Pseudomonas aeruginosa PA14_60200, Purine nucleoside phosphorylase

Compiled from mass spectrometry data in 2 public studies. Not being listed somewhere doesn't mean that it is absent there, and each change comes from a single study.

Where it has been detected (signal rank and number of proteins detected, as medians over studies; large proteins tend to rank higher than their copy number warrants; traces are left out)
- pellicle biofilm: rank 770 of 1800 (1 study)
- cultured cells: rank 2000 of 3300 (2 studies, 990 to 3000)

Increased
- nutrient-replete growth vs 48 h nitrogen starvation, in Pseudomonas aeruginosa UCBPP-PA14 cells in MOPS minimal medium: 2-fold (n=4)